glycerol kinase (GK) in Macaca fascicularis

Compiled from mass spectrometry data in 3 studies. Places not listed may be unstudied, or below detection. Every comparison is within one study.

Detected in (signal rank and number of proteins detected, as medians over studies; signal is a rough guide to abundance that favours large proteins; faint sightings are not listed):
- sperm	no. 120 of 1500 (1 study)
- liver	no. 1200 of 4300 (1 study)
- spinal cord	no. 1500 of 5200 (1 study)
- cerebral cortex	no. 1800 of 5300 (1 study)